**Plasma lipid species in mice bearing WM3311 human melanoma xenografts on a control diet (1 to 182 of 364)**

Immunocompromised mice were implanted with WM3311, a human melanoma line without BRAF or NRAS mutations, and kept on a control diet. Plasma was taken by cardiac puncture at the end of the study. A targeted panel measured individual species of cholesteryl esters, phosphatidylcholines, sphingomyelins, ceramides and triglycerides.

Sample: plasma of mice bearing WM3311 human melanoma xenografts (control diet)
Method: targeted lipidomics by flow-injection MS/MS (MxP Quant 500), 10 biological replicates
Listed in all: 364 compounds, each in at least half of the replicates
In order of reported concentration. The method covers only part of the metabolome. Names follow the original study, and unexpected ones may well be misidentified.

| rank | metabolite |
| --- | --- |
| 1 | CE 20:4 |
| 2 | CE 18:2 |
| 3 | TG 18:1_34:1 |
| 4 | PC 34:1 |
| 5 | PC 34:2 |
| 6 | LPC 16:0 |
| 7 | CE 18:1 |
| 8 | PC 36:2 |
| 9 | TG 16:0_36:2 |
| 10 | TG 18:1_36:2 |
| 11 | LPC 18:1 |
| 12 | LPC 18:2 |
| 13 | CE 22:6 |
| 14 | PC 36:3 |
| 15 | PC 36:4 |
| 16 | TG 18:1_34:2 |
| 17 | LPC 18:0 |
| 18 | TG 16:0_34:1 |
| 19 | CE 16:0 |
| 20 | PC 38:4 |
| 21 | CE 16:1 |
| 22 | PC 38:6 |
| 23 | TG 16:0_36:3 |
| 24 | PC 36:1 |
| 25 | TG 18:2_34:1 |
| 26 | TG 18:1_32:1 |
| 27 | TG 16:0_34:2 |
| 28 | TG 18:1_32:0 |
| 29 | TG 18:1_36:3 |
| 30 | CE 20:3 |
| 31 | TG 18:1_36:1 |
| 32 | LPC 20:4 |
| 33 | PC 38:5 |
| 34 | CE 20:5 |
| 35 | PC 38:3 |
| 36 | TG 16:1_34:1 |
| 37 | SM 18:1;O2/16:0 |
| 38 | TG 16:1_36:2 |
| 39 | TG 18:2_36:2 |
| 40 | PC 40:6 |
| 41 | LPC 20:3 |
| 42 | TG 16:0_32:1 |
| 43 | SM 18:1;O2/24:1 |
| 44 | TG 16:0_34:0 |
| 45 | TG 18:0_36:2 |
| 46 | TG 16:0_32:0 |
| 47 | TG 18:2_34:2 |
| 48 | CE 18:3 |
| 49 | PC 32:0 |
| 50 | TG 16:1_34:2 |
| 51 | TG 18:2_32:0 |
| 52 | TG 20:1_34:1 |
| 53 | TG 18:2_36:1 |
| 54 | PC O-36:2 |
| 55 | TG 18:1_34:3 |
| 56 | LPC 16:1 |
| 57 | TG 18:2_34:0 |
| 58 | TG 18:1_30:0 |
| 59 | TG 16:0_38:2 |
| 60 | PC 32:1 |
| 61 | PC O-36:1 |
| 62 | TG 18:0_34:2 |
| 63 | TG 14:0_36:2 |
| 64 | TG 14:0_34:1 |
| 65 | TG 18:1_36:4 |
| 66 | TG 18:0_36:3 |
| 67 | TG 16:0_36:4 |
| 68 | PC O-34:1 |
| 69 | CE 22:5 |
| 70 | TG 18:2_32:1 |
| 71 | TG 18:2_36:3 |
| 72 | TG 18:1_33:1 |
| 73 | PC 34:3 |
| 74 | TG 18:1_32:2 |
| 75 | TG 16:0_34:3 |
| 76 | TG 16:1_36:3 |
| 77 | PC O-38:2 |
| 78 | TG 20:3_34:1 |
| 79 | PC 40:5 |
| 80 | TG 20:4_34:1 |
| 81 | TG 18:0_32:0 |
| 82 | TG 22:6_34:1 |
| 83 | DG 18:1_18:1 |
| 84 | TG 18:1_35:2 |
| 85 | SM 18:1;O2/24:0 |
| 86 | TG 16:1_36:1 |
| 87 | TG 16:1_32:1 |
| 88 | PC O-38:4 |
| 89 | PC 36:5 |
| 90 | TG 18:1_30:1 |
| 91 | DG 18:1_18:2 |
| 92 | TG 16:1_34:0 |
| 93 | TG 18:1_36:0 |
| 94 | LPC 17:0 |
| 95 | SM 18:1;O2/18:0 |
| 96 | TG 18:0_32:1 |
| 97 | TG 16:0_38:3 |
| 98 | PC O-38:5 |
| 99 | TG 16:1_32:0 |
| 100 | TG 16:0_32:2 |
| 101 | TG 16:0_35:2 |
| 102 | TG 18:3_34:1 |
| 103 | TG 20:4_36:2 |
| 104 | PC O-38:3 |
| 105 | TG 20:2_34:1 |
| 106 | TG 20:1_34:2 |
| 107 | TG 18:1_38:5 |
| 108 | TG 17:1_34:1 |
| 109 | TG 22:5_34:1 |
| 110 | TG 16:0_35:1 |
| 111 | SM 18:1;O2/14:1;O |
| 112 | TG 18:1_33:0 |
| 113 | PC O-36:4 |
| 114 | TG 16:0_38:1 |
| 115 | TG 14:0_36:1 |
| 116 | TG 14:0_34:2 |
| 117 | TG 16:0_38:4 |
| 118 | SM 18:1;O2/16:1 |
| 119 | TG 17:0_34:1 |
| 120 | TG 16:0_33:1 |
| 121 | PC O-38:1 |
| 122 | SM 18:1;O2/22:1;O |
| 123 | TG 14:0_36:3 |
| 124 | TG 20:1_34:0 |
| 125 | TG 18:1_31:0 |
| 126 | PC O-40:6 |
| 127 | HexCer 18:1;O2/22:0 |
| 128 | TG 18:0_36:4 |
| 129 | PC O-34:2 |
| 130 | TG 18:1_38:6 |
| 131 | TG 20:1_32:1 |
| 132 | PC O-36:3 |
| 133 | PC O-40:4 |
| 134 | TG 20:3_34:2 |
| 135 | TG 16:0_38:5 |
| 136 | HexCer 18:1;O2/24:1 |
| 137 | TG 20:1_32:0 |
| 138 | TG 20:4_34:2 |
| 139 | TG 14:0_34:0 |
| 140 | TG 18:3_36:2 |
| 141 | TG 18:2_30:0 |
| 142 | SM 18:1;O2/22:2;O |
| 143 | TG 18:2_36:0 |
| 144 | TG 22:6_32:0 |
| 145 | TG 18:2_36:4 |
| 146 | PC 40:4 |
| 147 | TG 20:0_34:1 |
| 148 | PC O-40:1 |
| 149 | PC O-36:5 |
| 150 | TG 18:1_28:1 |
| 151 | PC O-40:5 |
| 152 | DG 17:0_18:1 |
| 153 | TG 22:6_34:2 |
| 154 | TG 18:0_30:0 |
| 155 | TG 18:2_35:1 |
| 156 | PC O-38:6 |
| 157 | TG 16:0_40:7 |
| 158 | TG 18:1_33:2 |
| 159 | SM 18:1;O2/18:1 |
| 160 | TG 20:4_34:0 |
| 161 | TG 18:1_36:5 |
| 162 | TG 20:4_36:3 |
| 163 | PC 38:0 |
| 164 | TG 18:2_34:3 |
| 165 | TG 18:2_33:1 |
| 166 | TG 17:0_34:2 |
| 167 | PC O-38:0 |
| 168 | TG 20:2_34:2 |
| 169 | HexCer 18:1;O2/23:0 |
| 170 | TG 18:1_26:0 |
| 171 | TG 18:0_34:3 |
| 172 | TG 16:0_40:6 |
| 173 | TG 18:0_32:2 |
| 174 | TG 20:3_34:0 |
| 175 | TG 20:3_36:3 |
| 176 | TG 20:4_32:0 |
| 177 | TG 18:3_34:2 |
| 178 | TG 22:5_34:2 |
| 179 | TG 17:0_36:3 |
| 180 | TG 17:1_34:2 |
| 181 | TG 16:1_34:3 |
| 182 | TG 16:0_38:6 |

Arachidonoyl and linoleoyl cholesteryl esters lead, with TG 18:1_34:1 and the major phosphatidylcholines PC 34:1 and PC 34:2 close behind. Triglyceride levels in plasma also depend on how recently the animals had fed.